Title: TBC1 domain family member 24 (TBC1D24) in Macaca fascicularis

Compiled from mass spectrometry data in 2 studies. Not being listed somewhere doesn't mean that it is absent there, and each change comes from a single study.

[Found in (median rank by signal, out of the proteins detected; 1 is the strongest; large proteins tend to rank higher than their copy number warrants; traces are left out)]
• cerebral cortex; #2500 of 5300 (1 study)
• spinal cord; #3000 of 5200 (1 study)

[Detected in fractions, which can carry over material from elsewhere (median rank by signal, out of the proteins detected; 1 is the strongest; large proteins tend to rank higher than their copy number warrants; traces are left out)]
• cerebral cortex, synaptosomes; #1500 of 7900 (1 study)